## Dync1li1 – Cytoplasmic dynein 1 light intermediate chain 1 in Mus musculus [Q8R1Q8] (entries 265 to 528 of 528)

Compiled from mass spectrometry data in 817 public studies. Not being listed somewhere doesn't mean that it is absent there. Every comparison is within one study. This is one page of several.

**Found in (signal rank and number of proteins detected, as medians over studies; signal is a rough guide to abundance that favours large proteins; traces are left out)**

- peritoneal exudate cells  #1500 of 4700 (1 study)
- intestinal crypt (Paneth cell-enriched)  #680 of 1000 (1 study)
- naive CD4+ T cells  #1200 of 3100 (3 studies, 540 to 1700)
- pancreatic cancer organoids  #1600 of 5100 (1 study)
- rod photoreceptors  #710 of 1100 (1 study)
- colonic mucus  #850 of 1500 (1 study)
- brain endothelial cells  #1400 of 4300 (5 studies, 1200 to 1700)
- back skin  #1300 of 3600 (1 study)
- GT1-7 cells  #1400 of 3700 (1 study)
- brown adipose tissue  #1500 of 4500 (10 studies, middle half 1400 to 1600)
- quadriceps muscle  #1200 of 3100 (3 studies, 630 to 1900)
- C2C12 myoblasts  #920 of 1700 (1 study)
- bone marrow-derived macrophages (Mus musculus with Mycobacterium avium)  #1000 of 2100 (1 study)
- activated splenocytes  #1600 of 5000 (1 study)
- cecal submucosal edema  #1000 of 2100 (1 study)
- pulmonary artery smooth muscle cells  #1100 of 2200 (1 study)
- skeletal muscle  #1300 of 3300 (15 studies, middle half 920 to 1600)
- peritoneal mast cells  #1500 of 4700 (1 study)
- MPC3 cells  #1100 of 2500 (1 study)
- Hoxb8 progenitor cells  #1600 of 4800 (1 study)
- lineage-negative bone marrow cells  #1400 of 4000 (1 study)
- mammary tumor cells  #1200 of 2800 (2 studies, 890 to 1500)
- small intestine epithelium  #1500 of 4200 (2 studies, 1400 to 1600)
- suprachiasmatic nucleus  #890 of 1500 (1 study)
- synovial fluid  #1000 of 2000 (1 study)
- kidney (Mus musculus with Mouse kidney parvovirus)  #1100 of 2100 (1 study)
- cerebral microvessels  #1100 of 2300 (1 study)
- renal proximal tubule cells  #1100 of 2000 (1 study)
- calvaria  #1600 of 4600 (1 study)
- bone marrow-derived dendritic cells  #1300 of 2900 (2 studies, 1200 to 1300)
- intestinal epithelial cells  #2000 of 7300 (1 study)
- round spermatids  #1900 of 6100 (2 studies, 1700 to 2100)
- bone marrow-derived dendritic cells (Mus musculus with Murine coronavirus)  #1200 of 2600 (1 study)
- primary hepatocytes  #1700 of 4900 (2 studies)
- pre-B cells  #1300 of 3000 (2 studies, 1300 to 1400)
- colon  #1500 of 3700 (10 studies, middle half 1300 to 1600)
- marginal zone B cells  #1700 of 4900 (1 study)
- preCFU-E bone marrow progenitors  #1600 of 4400 (1 study)
- splenic marginal zone B cells  #1700 of 4900 (1 study)
- skin  #1300 of 2600 (4 studies, 1100 to 1300)
- rectus femoris muscle  #1300 of 2700 (1 study)
- KP-1 cells  #1500 of 3600 (1 study)
- splenic CD4+ T cells  #1000 of 1700 (1 study)
- testis  #2000 of 5900 (7 studies, 1100 to 2500)
- preMegE bone marrow progenitors  #1700 of 4200 (1 study)
- Hoxb8-derived neutrophils  #1600 of 3900 (1 study)
- circle of Willis  #1600 of 4000 (1 study)
- liver  #1900 of 5200 (73 studies, middle half 1500 to 2200)
- saliva  #1400 of 2700 (1 study)
- type II pneumocytes  #1100 of 1600 (1 study)
- dorsal root ganglion macrophages  #1200 of 1900 (1 study)
- Hepa 1-6 cells  #2200 of 6100 (2 studies, 2100 to 2300)
- activated T cells  #1300 of 2300 (1 study)
- tibialis anterior muscle  #1400 of 2500 (2 studies, 1200 to 1700)
- RIL-175 cells  #1300 of 1900 (1 study)
- hepatocytes  #2500 of 7100 (2 studies, 1000 to 4000)
- reticulocytes  #1500 of 2500 (1 study)
- tendon  #1800 of 3600 (1 study)
- muscle-tendon junction  #1800 of 3400 (1 study)
- MH22a cells  #2500 of 6300 (1 study)
- blood plasma  #1600 of 2400 (1 study)
- prostate  #1800 of 3100 (2 studies, 1600 to 2000)
- pancreatic ductal adenocarcinoma xenograft (Homo sapiens with Mus musculus)  #1700 of 2800 (1 study)
- activated CD4+ T cells  #2200 of 4600 (2 studies, 1700 to 2800)
- cerebrospinal fluid  #1800 of 2800 (1 study)
- cortical GFP-negative cells  #2200 of 3900 (2 studies, 1900 to 2500)
- hippocampal graft (Homo sapiens with Mus musculus)  #3700 of 7600 (1 study)
- mammary xenograft tumor (Homo sapiens with Mus musculus)  #5600 of 8100 (1 study)

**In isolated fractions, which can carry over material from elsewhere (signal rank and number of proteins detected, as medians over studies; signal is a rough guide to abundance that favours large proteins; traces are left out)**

- embryonic fibroblasts, chromatin gradient fraction 2  #97 of 1900 (1 study)
- retina photoreceptor segments, photoreceptor segments  #230 of 3000 (1 study)
- brain, synaptoneurosomes  #280 of 4300 (1 study)
- embryonic fibroblasts, chromatin gradient fraction 3  #140 of 990 (1 study)
- cortical neuron neurites, neurites  #330 of 4500 (1 study)
- cortical neurons, membranes  #240 of 2100 (1 study)
- MH-S cells, extracellular vesicles  #360 of 4300 (1 study)
- neocortex, 80S ribosomes  #270 of 2200 (1 study)
- cortical neuron soma, soma  #440 of 5800 (1 study)
- hippocampus, cytosol  #520 of 7800 (1 study)
- heart left ventricle, soluble fraction  #470 of 5500 (1 study)
- primary myoblasts, cytoplasm  #400 of 3800 (1 study)
- macrophages, ribosomes  #250 of 1400 (1 study)
- cerebral cortex, synaptoneurosomes  #490 of 5500 (2 studies, 320 to 660)
- cerebral cortex, synaptosomes  #540 of 6400 (2 studies, 500 to 570)
- lung, nuclear extract  #610 of 7400 (1 study)
- cerebral cortex, cytosol  #660 of 8200 (1 study)
- kidney, nuclear extract  #640 of 7200 (1 study)
- brain, synaptic vesicles  #450 of 3100 (1 study)
- gastrocnemius muscle, soluble fraction  #550 of 4300 (1 study)
- striatum synaptosomes, synaptosomes  #430 of 2500 (1 study)
- retina outer nuclear layer, outer nuclear layer  #490 of 3200 (1 study)
- inferior colliculus, synaptosome-enriched P2 fraction  #610 of 4700 (1 study)
- striatum, synaptosomes  #810 of 7800 (1 study)
- brain microvessels, microvascular fragments  #910 of 9100 (1 study)
- J774 macrophages, light membranes  #550 of 3100 (1 study)
- dermal microvascular endothelial cells, extracellular vesicles  #570 of 3300 (1 study)
- hippocampus, synaptosomes  #700 of 4800 (5 studies, 500 to 960)
- C2C12 cells, cytoplasm  #940 of 6900 (1 study)
- SCLC cells, extracellular vesicles  #540 of 2300 (1 study)
- Engelbreth-Holm-Swarm sarcoma, extracellular matrix  #480 of 1600 (1 study)
- neocortex, polysomes  #540 of 2000 (1 study)
- synaptosomes  #670 of 3000 (1 study)
- bone marrow, cytoplasm  #1100 of 7300 (1 study)
- embryonic stem cells, nucleus  #850 of 4200 (3 studies, 520 to 1200)
- embryonic stem cells, cytosol  #760 of 3300 (1 study)
- heart, membranes  #920 of 4900 (1 study)
- mesothelial cells, membranes  #1000 of 6000 (1 study)
- hippocampus, P2 membrane fraction  #720 of 2900 (1 study)
- astrocytes, culture medium  #810 of 3400 (1 study)
- lung, extracellular vesicles  #830 of 3600 (1 study)
- pancreas, soluble fraction  #880 of 4000 (1 study)
- small intestinal epithelial cells, membranes  #1100 of 6400 (1 study)
- retina, membranes  #920 of 4200 (1 study)
- C2C12 cells, nucleus  #1100 of 5800 (1 study)
- mesothelial cells, cytosol  #940 of 4200 (1 study)
- hippocampus, FACS-sorted mossy fiber synaptosomes  #730 of 2400 (1 study)
- small intestinal epithelial cells, cytosol  #1000 of 4900 (1 study)
- frontal cortex, synaptosomes  #810 of 3000 (1 study)
- brain and spinal cord, myelin  #980 of 4400 (1 study)
- brain, membranes  #940 of 3900 (3 studies, 780 to 1000)
- embryonic fibroblasts, membranes  #980 of 3700 (1 study)
- liver, nuclear extract  #1300 of 6500 (1 study)
- striatum, synaptic membranes  #880 of 3000 (1 study)
- cancer-associated fibroblasts, culture medium  #960 of 3400 (1 study)
- epiblast stem cells, chromatin  #1000 of 4000 (1 study)
- gonadal white adipocytes, culture medium  #1400 of 6900 (1 study)
- spinal cord, insoluble fraction  #1000 of 3800 (1 study)
- brain endothelial cells, extracellular vesicles  #1200 of 4900 (1 study)
- liver, post-nuclear supernatant  #1100 of 3800 (1 study)
- bone marrow, membranes  #1600 of 8500 (1 study)
- stem cells, chromatin  #1200 of 4300 (1 study)
- pluripotent stem cells, chromatin  #1500 of 5600 (1 study)
- liver, cytoplasm  #2000 of 6600 (1 study)

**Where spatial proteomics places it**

- cytoplasm  liver

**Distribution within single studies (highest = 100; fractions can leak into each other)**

- brain 100, kidney 50, liver 45
- thymus 100, spleen 57, lung 42
- cultured microglia 100, BV-2 cells 75, microglia 22
- brain 100, kidney 68, liver 43
- brain 100, kidney 55, small intestine 51, heart 49, down to liver 28
- fractions of neural stem cells: cytosol 100, whole 71, nucleus 37
- fractions of 4T1 cells: 2800 g pellet 100, large extracellular vesicles 97, small extracellular vesicles 72, blebbisomes 61, down to motile vesicles 7

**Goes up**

- splenic CD23+ B cells from mice, purified and stimulated in vitro; TLR9 ligand added vs none, in wild-type B cells stimulated with anti-IgM and anti-CD40: 1.3× (n=4)
- decellularized extracellular matrix of colon from mice; DSS colitis day 80 vs healthy: 1.6× (n=5)
- epididymal visceral white adipose tissue of mice; 4 weeks high-fat diet then 4 weeks chow vs 8 weeks regular chow: 1.6× (n=5)
- medium conditioned for 24 h by gonadal white adipose tissue adipocytes from high-fat-diet-fed mice; medium from Atg7 knockout adipocytes vs medium from wild type adipocytes, both on high-fat diet: 1.5× (n=4)
- hearts of 26-day-old Bud23 fl/fl mice; Bud23 knockout (Mck-Cre) vs Cre-negative littermate control: 1.8× (n=3)
- heart of mice fed regular chow or nicotinamide riboside chow; Taz knockout vs wild type, both on regular chow: 2.1× (n=6)
- mouse kidney medullary (KM) cells; ethanol vs untreated, in wild-type cells: 2.1× (n=3)
- mouse kidney medullary (KM) cells; ethanol vs untreated, in Bbs4 knockout cells: 1.9× (n=3)
- Slc33a1 knockout KPK mouse lung cancer cells; Slc33a1 knockout with empty vector vs Slc33a1 cDNA add-back: 1.5× (n=3)
- livers of adult female mice after 24 h fasting; hepatocyte Tsc1 knockout with RagA GTP vs wild type: 1.3× (n=4)
- cytoplasmic fraction of livers from 3-month-old C57BL/6 mice; hepatocyte-specific Atg7 knockout vs control: 1.7×
- mouse NIH-3T3 fibroblasts; valinomycin vs vehicle: 2.7× (n=3)
- primary hepatocytes isolated from liver of adult male C57BL/6NTac mice and 2D-cultured vs liver of adult male C57BL/6NTac mice; 24 h 2D culture of primary hepatocytes vs whole liver: 2.4× (n=8)

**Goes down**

- blastocysts from C57BL/6J female x PWK/PhJ male mice, cultured in vitro from 8-cell embryos vs full-grown oocytes of C57BL/6J female mice; blastocyst vs full-grown oocyte: 2.3× (n=2)
- EpCAM+ colonic epithelial cells sorted from distal colon of C57BL/6 mice; wild-type C. rodentium-attached cells (6 dpi) vs uninfected: 1.6× (n=3)
- EpCAM+ colonic epithelial cells sorted from distal colon of C57BL/6 mice; CRM12 C. rodentium-attached cells (6 dpi) vs uninfected: 1.6× (n=3)
- mouse embryonic fibroblasts and early iPSC colonies during reprogramming with Yamanaka factors; CYLD-deficient vs wild-type, day 3 of reprogramming: 1.6× (n=3)
- mouse embryonic fibroblasts and early iPSC colonies during reprogramming with Yamanaka factors; CYLD-deficient vs wild-type, day 4 of reprogramming: 1.7× (n=3)
- ribosome-associated proteins enriched by RAPIDASH from mouse E14 embryonic stem cells vs ribosome-containing sucrose cushion pellet from mouse E14 embryonic stem cells; RAPIDASH eluate vs sucrose cushion pellet: 1.8× (n=3)
- intestinal epithelial cells isolated from the colon of mice; wild-type Citrobacter rodentium infection vs uninfected: 1.3× (n=2)
- cytoplasmic fraction of livers from 3-month-old C57BL/6 mice; p62 T352A knock-in vs p62 wild type, both with hepatocyte Atg7 knockout: 1.7×
- allograft tumors of mouse melanoma cells grown in C57BL/6 mice; Ndufs4 knockout vs non-targeting control: 1.4× (n=4)
- retinas of young adult C57BL/6J mice raised in the dark until P28 then in cyclic light; rd10 retinal degeneration vs wild type: 1.6× (n=6)

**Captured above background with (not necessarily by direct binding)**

- cerebral cortex of E18.5 mouse embryos; anti-Menin pull-down vs control IgG pull-down: 120× (n=2)
- anti-DBT immunoprecipitates from heart lysates of mice; DBT antibody IP vs IgG IP, wild-type mice: quantified only in DBT IP WT (n=3)
- streptavidin pull-downs from medial forebrain bundle of adult mice with APEX2 expressed in dopaminergic neurons; APEX2 labeling vs APEX2-negative control: quantified only in MFB APEX2 (n=4)
- streptavidin pull-downs from plantar paw skin of adult mice fed biotin water; Advillin-Cre TurboID vs Cre-negative control, both given biotin water: 4.9× (n=9)
- pull-downs with biotinylated peptides from sciatic nerve axoplasm of mice; R4 peptide pull-down vs N4 control peptide pull-down: quantified only in R4 peptide (n=3)

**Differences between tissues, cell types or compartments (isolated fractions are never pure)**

- extracellular vesicles from mouse 4T1 breast cancer cells; MoVes vs small EVs: 9.2× lower (n=3)
- extracellular vesicles from mouse 4T1 breast cancer cells; MoVes vs large EVs: 16× lower (n=3)
- Mus musculus; brain capillary fraction vs whole brain lysate: 3× lower (n=4)
- Mus musculus; isolated brain endothelial cells vs full brain tissue: 3.2× lower (n=4)
- Mus musculus synaptic membranes; cerebellum vs hippocampus, males: 3.6× higher (n=4)
- Mus musculus; GFP-positive interneurons vs GFP-negative cells, both sham: 1.8× higher (n=6)
- laser-capture microdissected regions of mouse small intestine; crypt region (Paneth cell-enriched) vs villi: 2× lower (n=3)
- Mus musculus; kidney vs brain: 2× lower (n=2)
- Mus musculus; kidney vs brain: 1.5× lower (n=2)
- Mus musculus nuclear extract; kidney vs liver, ZT4: 2.6× higher (n=3)
- Mus musculus nuclear extract; kidney vs liver, ZT7: 2.2× higher (n=3)
- Mus musculus nuclear extract; kidney vs liver, ZT10: 2.2× higher (n=3)
- heart tissue of mice; left atrium vs left ventricle: 1.7× lower (n=3)
- Mus musculus; liver vs brain: 2.2× lower (n=2)
- Mus musculus; liver vs brain: 2.3× lower (n=2)
- Mus musculus nuclear extract; lung vs liver, ZT7: 1.6× higher (n=3)
- Mus musculus nuclear extract; lung vs liver, ZT10: 2.3× higher (n=3)
- mouse neural stem cells; nucleus vs whole cell input: 1.8× lower (n=4)
- mouse neural stem cells; nucleus vs cytosol: 2.5× lower (n=4)
- Mus musculus; outer nuclear layer vs photoreceptor segments, in control mice: 2.6× lower (n=6)
- Mus musculus T-cell blasts; TIS vs parental cell lysate: 2.4× lower (n=3)
- Mus musculus T-cell blasts; exosomes vs parental cell lysate: 2.1× lower (n=3)

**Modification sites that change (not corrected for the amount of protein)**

- S207 phosphorylation (Q8R1Q8): mouse Ba/F3 cells expressing FLT3-ITD with the insertion in the juxtamembrane domain; quizartinib (24 h) vs untreated: 2× lower (n=4)
- S207 phosphorylation (Q8R1Q8): ULK1/ULK2 double knockout mouse embryonic fibroblasts; HBSS starvation (1 h) vs fed DMEM, in ULK1-re-expressing cells: 1.6× higher (n=5)
- S398 phosphorylation (Q8R1Q8): cultured hippocampal neurons from mouse embryos (DIV21); high KCl (56 mM, 5 min) vs low KCl (5.6 mM, 5 min): 1.6× lower (n=4)
- S398 phosphorylation (Q8R1Q8): quiescent primary lung fibroblasts from mice, grown to confluence in culture; 32 °C vs 37 °C, both in 350 mOsm/l medium: 2.4× lower (n=2)
- S405 phosphorylation (Q8R1Q8): mouse 3T3-L1 adipocytes differentiated in culture; insulin (100 nM, 10 min) vs no insulin, in control cells: 1.7× lower (n=6)
- S405 phosphorylation (Q8R1Q8): mouse 3T3-L1 adipocytes differentiated in culture; chronic insulin vs untreated, both insulin-stimulated: 2.2× higher (n=4)
- S405 phosphorylation (Q8R1Q8): mouse 3T3-L1 adipocytes differentiated in culture; dexamethasone vs untreated, both unstimulated: 2.3× lower (n=4)
- S405 phosphorylation (Q8R1Q8): left ventricle tissue of adult mice; enalapril and metoprolol vs saline, in sham-operated mice: 3.2× higher (n=6)
- S405 phosphorylation (Q8R1Q8): cultured hippocampal neurons from mouse embryos (DIV21); high KCl (56 mM, 5 min) vs low KCl (5.6 mM, 5 min): 1.8× lower (n=4)
- S405 phosphorylation (Q8R1Q8): hippocampus of adult male C57BL/6N mice; pilocarpine-induced status epilepticus vs mock treatment, both 4 h after, diazepam given to both: 1.4× lower (n=4)
- S414 phosphorylation (Q8R1Q8): mouse Ba/F3 pro-B cells expressing JAK2; ruxolitinib and EPO vs EPO alone, wild-type JAK2: 7.9× lower (n=4)
- S414 phosphorylation (Q8R1Q8): mouse Ba/F3 pro-B cells expressing JAK2 V617F; MEK inhibitor vs DMSO: 1.9× lower (n=4)
- S414 phosphorylation (Q8R1Q8): cultured hippocampal neurons from mouse embryos (DIV21); high KCl (56 mM, 5 min) vs low KCl (5.6 mM, 5 min): 2.1× higher (n=4)
- S421 phosphorylation (Q8R1Q8): mouse embryonic stem cells grown in SILAC medium; etoposide (0.5 µM, 4 h) vs untreated: 7.2× lower (n=2)
- S421 phosphorylation (Q8R1Q8): left ventricle tissue of adult mice; enalapril and metoprolol vs saline, in sham-operated mice: 3.2× higher (n=6)
- S421 phosphorylation (Q8R1Q8): cultured hippocampal neurons from mouse embryos (DIV21); high KCl (56 mM, 5 min) vs low KCl (5.6 mM, 5 min): 1.4× lower (n=4)
- S421 phosphorylation (Q8R1Q8): muscle bundles of mice; compound 258 (2 h) vs vehicle (2 h): 2.3× lower (n=5)
- S421 phosphorylation (Q8R1Q8): muscle bundles of mice; compound 258 (30 min) vs vehicle (30 min): 2.1× lower (n=5)
- S421 phosphorylation (Q8R1Q8): mouse NIH3T3 cell clones stably expressing human Erk1; day 3 vs day 1 after plating, wild-type Erk1: 6.4× lower (n=3)
- S421 phosphorylation (Q8R1Q8): mouse NIH3T3 cell clones stably expressing human Erk1; day 3 vs day 1 after plating, Erk1 R84H: 3.6× lower (n=3)
- S421 phosphorylation (Q8R1Q8): mouse NIH3T3 cell clones stably expressing human Erk1; day 3 vs day 1 after plating, Erk1 R84S: 2.4× lower (n=3)
- S421 phosphorylation (Q8R1Q8): mouse NMuMG mammary epithelial cells stably expressing the indicated construct; Fgfr2 lacking exon 18 overexpression vs GFP: 1.6× higher (n=4)
- S510 phosphorylation (Q8R1Q8): mouse 3T3-L1 adipocytes differentiated in culture; chronic insulin vs untreated, both insulin-stimulated: 1.5× higher (n=4)
- S510 phosphorylation (Q8R1Q8): mouse Ba/F3 pro-B cells expressing JAK2; ruxolitinib and EPO vs EPO alone, wild-type JAK2: 1.9× lower (n=4)
- S510 phosphorylation (Q8R1Q8): mouse embryonic stem cells (E14TG2a) differentiated towards epiblast-like cells; 30 min of epiblast-like cell induction vs untreated: 3× higher (n=4)
- S510 phosphorylation (Q8R1Q8): mouse embryonic stem cells (E14TG2a) differentiated towards epiblast-like cells; 1 h of epiblast-like cell induction vs untreated: 4.3× higher (n=4)
- S510 phosphorylation (Q8R1Q8): mouse embryonic stem cells (E14TG2a) differentiated towards epiblast-like cells; 6 h of epiblast-like cell induction vs untreated: 3.8× higher (n=4)
- S510 phosphorylation (Q8R1Q8): mouse embryonic stem cells (E14TG2a) differentiated towards epiblast-like cells; 72 h of epiblast-like cell induction vs untreated: 3× higher (n=4)
- S510 phosphorylation (Q8R1Q8): Erk1-knockout, Erk2-null mouse embryonic stem cells expressing analogue-sensitive Erk2 Q103A and inducible cRAF-ErT2; 4OHT induction of cRAF-ErT2 (2 h) vs non-induced, both with DMSO: 1.4× higher (n=3)
- S510 phosphorylation (Q8R1Q8): mouse mammary tumour cells with a conditional p38a (Mapk14) allele, SILAC-labelled cultures, phosphopeptide-enriched; p38a deletion (4-hydroxytamoxifen) vs ethanol vehicle: 2.6× lower (n=7)
- S510 and/or T513 phosphorylation (Q8R1Q8): quiescent primary lung fibroblasts from mice, grown to confluence in culture; 32 °C vs 37 °C, both in 350 mOsm/l medium: 1.5× lower (n=2)
- S516 phosphorylation (Q8R1Q8): 3T3-L1 adipocytes differentiated in culture from fibroblasts; BCNU and auranofin (2 h) vs untreated, both without insulin: 3× higher (n=4)
- S516 phosphorylation (Q8R1Q8): 3T3-L1 adipocytes differentiated in culture from fibroblasts; BCNU and auranofin (2 h) vs untreated, both stimulated with insulin: 2.1× higher (n=4)
- S516 phosphorylation (Q8R1Q8): 3T3-L1 adipocytes differentiated in culture from fibroblasts; insulin stimulation vs no insulin, both untreated: 3.4× higher (n=4)
- S516 phosphorylation (Q8R1Q8): mouse 3T3-L1 adipocytes differentiated in culture; insulin (100 nM, 10 min) vs no insulin, in control cells: 3.1× higher (n=6)
- S516 phosphorylation (Q8R1Q8): mouse 3T3-L1 adipocytes differentiated in culture; insulin (100 nM, 10 min) vs no insulin, in MPQ-treated cells: 4.1× higher (n=4)
- S516 phosphorylation (Q8R1Q8): mouse 3T3-L1 adipocytes differentiated in culture; antimycin A vs untreated, both insulin-stimulated: 2.3× lower (n=4)
- S516 phosphorylation (Q8R1Q8): mouse 3T3-L1 adipocytes differentiated in culture; TNF vs untreated, both unstimulated: 3.7× lower (n=4)
- S516 phosphorylation (Q8R1Q8): mouse Ba/F3 pro-B cells expressing JAK2 V617F; MEK inhibitor vs DMSO: 2.7× lower (n=4)
- S516 phosphorylation (Q8R1Q8): Erk1-knockout, Erk2-null mouse embryonic stem cells expressing analogue-sensitive Erk2 Q103A and inducible cRAF-ErT2; 4OHT induction of cRAF-ErT2 (2 h) vs non-induced, both with DMSO: 2.2× higher (n=3)
- S516 phosphorylation (Q8R1Q8): Erk1-knockout, Erk2-null mouse embryonic stem cells expressing analogue-sensitive Erk2 Q103A and inducible cRAF-ErT2; 1-NM-PP1 vs DMSO pretreatment, both with 4OHT induction: 1.8× lower (n=3)
- S516 phosphorylation (Q8R1Q8): quiescent primary lung fibroblasts from mice, grown to confluence in culture; 32 °C vs 37 °C, both in 350 mOsm/l medium: 1.5× lower (n=2)
- S516 phosphorylation (Q8R1Q8): mouse NMuMG mammary epithelial cells stably expressing the indicated construct; Fgfr2 lacking exon 18 fused to Bicc1 vs full-length Fgfr2 fused to Bicc1: 2.8× higher (n=3)
- T213 phosphorylation (Q8R1Q8): cultured hippocampal neurons from mouse embryos (DIV21); high KCl (56 mM, 5 min) vs low KCl (5.6 mM, 5 min): 1.9× higher (n=4)
- T512 phosphorylation (Q8R1Q8): mouse 3T3-L1 adipocytes differentiated in culture; insulin (100 nM, 10 min) vs no insulin, in control cells: 4.6× higher (n=6)
- T512 phosphorylation (Q8R1Q8): mouse 3T3-L1 adipocytes differentiated in culture; insulin (100 nM, 10 min) vs no insulin, in MPQ-treated cells: 4.4× higher (n=4)
- T512 phosphorylation (Q8R1Q8): mouse Ba/F3 pro-B cells expressing JAK2; ruxolitinib and EPO vs EPO alone, wild-type JAK2: 3.6× lower (n=4)
- T512 phosphorylation (Q8R1Q8): Erk1-knockout, Erk2-null mouse embryonic stem cells expressing analogue-sensitive Erk2 Q103A and inducible cRAF-ErT2; 4OHT induction of cRAF-ErT2 (2 h) vs non-induced, both with DMSO: 3.5× higher (n=3)
- T512 phosphorylation (Q8R1Q8): Erk1-knockout, Erk2-null mouse embryonic stem cells expressing analogue-sensitive Erk2 Q103A and inducible cRAF-ErT2; 1-NM-PP1 vs DMSO pretreatment, both with 4OHT induction: 3.4× lower (n=3)
- T512 phosphorylation (Q8R1Q8): mouse mammary tumour cells with a conditional p38a (Mapk14) allele, SILAC-labelled cultures, phosphopeptide-enriched; p38a deletion (4-hydroxytamoxifen) vs ethanol vehicle: 2× higher (n=7)
- T512 phosphorylation (Q8R1Q8): striatum of mice; low dose SKF vs vehicle: 2.5× lower (n=4)
- T513 phosphorylation (Q8R1Q8): 3T3-L1 adipocytes differentiated in culture from fibroblasts; BCNU and auranofin (2 h) vs untreated, both without insulin: 3× higher (n=4)
- T513 phosphorylation (Q8R1Q8): 3T3-L1 adipocytes differentiated in culture from fibroblasts; BCNU and auranofin (2 h) vs untreated, both stimulated with insulin: 2.4× higher (n=4)
- T513 phosphorylation (Q8R1Q8): 3T3-L1 adipocytes differentiated in culture from fibroblasts; insulin stimulation vs no insulin, both untreated: 6× higher (n=4)
- T513 phosphorylation (Q8R1Q8): mouse 3T3-L1 adipocytes differentiated in culture; insulin (100 nM, 10 min) vs no insulin, in control cells: 6.2× higher (n=6)
- T513 phosphorylation (Q8R1Q8): mouse 3T3-L1 adipocytes differentiated in culture; insulin (100 nM, 10 min) vs no insulin, in MPQ-treated cells: 8.6× higher (n=4)
- T513 phosphorylation (Q8R1Q8): mouse 3T3-L1 adipocytes differentiated in culture; insulin (100 nM, 10 min) vs no insulin, in antimycin A-treated cells: 3.9× higher (n=4)
- T513 phosphorylation (Q8R1Q8): mouse 3T3-L1 adipocytes differentiated in culture; chronic insulin vs untreated, both insulin-stimulated: 3.2× lower (n=4)
- T513 phosphorylation (Q8R1Q8): mouse 3T3-L1 adipocytes differentiated in culture; antimycin A vs untreated, both insulin-stimulated: 2× lower (n=4)
- T513 phosphorylation (Q8R1Q8): mouse Ba/F3 pro-B cells expressing JAK2; ruxolitinib and EPO vs EPO alone, wild-type JAK2: 2× lower (n=4)
- T513 phosphorylation (Q8R1Q8): mouse Ba/F3 pro-B cells expressing JAK2 V617F; MEK inhibitor vs DMSO: 5.5× lower (n=4)
- T513 phosphorylation (Q8R1Q8): mouse embryonic stem cells (E14TG2a) differentiated towards epiblast-like cells; 5 min of epiblast-like cell induction vs untreated: 8.9× higher (n=4)
- T513 phosphorylation (Q8R1Q8): mouse embryonic stem cells (E14TG2a) differentiated towards epiblast-like cells; 30 min of epiblast-like cell induction vs untreated: 15× higher (n=4)
- T513 phosphorylation (Q8R1Q8): mouse embryonic stem cells (E14TG2a) differentiated towards epiblast-like cells; 1 h of epiblast-like cell induction vs untreated: 14× higher (n=4)
- T513 phosphorylation (Q8R1Q8): mouse embryonic stem cells (E14TG2a) differentiated towards epiblast-like cells; 72 h of epiblast-like cell induction vs untreated: 3.5× higher (n=4)
- T513 phosphorylation (Q8R1Q8): Erk1-knockout, Erk2-null mouse embryonic stem cells expressing analogue-sensitive Erk2 Q103A and inducible cRAF-ErT2; 4OHT induction of cRAF-ErT2 (2 h) vs non-induced, both with DMSO: 2.6× higher (n=3)
- T513 phosphorylation (Q8R1Q8): Erk1-knockout, Erk2-null mouse embryonic stem cells expressing analogue-sensitive Erk2 Q103A and inducible cRAF-ErT2; 1-NM-PP1 vs DMSO pretreatment, both with 4OHT induction: 2.2× lower (n=3)
- T513 phosphorylation (Q8R1Q8): mouse mammary tumour cells with a conditional p38a (Mapk14) allele, SILAC-labelled cultures, phosphopeptide-enriched; p38a deletion (4-hydroxytamoxifen) vs ethanol vehicle: 2.3× higher (n=7)
- T513 phosphorylation (Q8R1Q8): mouse NMuMG mammary epithelial cells stably expressing the indicated construct; Fgfr2 lacking exon 18 overexpression vs GFP: 2.6× higher (n=4)
- T513 phosphorylation (Q8R1Q8): mouse NMuMG mammary epithelial cells stably expressing the indicated construct; Fgfr2 lacking exon 18 vs full-length Fgfr2: 1.8× higher (n=4)
- T515 phosphorylation (Q8R1Q8): mouse 3T3-L1 adipocytes differentiated in culture; insulin (100 nM, 10 min) vs no insulin, in control cells: 4.9× higher (n=6)
- T515 phosphorylation (Q8R1Q8): mouse Ba/F3 pro-B cells expressing JAK2; ruxolitinib and EPO vs EPO alone, wild-type JAK2: 8× lower (n=4)
- T515 phosphorylation (Q8R1Q8): hippocampus of adult male C57BL/6N mice; pilocarpine-induced status epilepticus vs mock treatment, both 4 h after, diazepam given to both: 1.3× higher (n=4)
- Y103 phosphotyrosine (Q8R1Q8): mouse NMuMG mammary epithelial cells stably expressing the indicated construct; Fgfr2 lacking exon 18 vs full-length Fgfr2: 2.3× higher (n=3)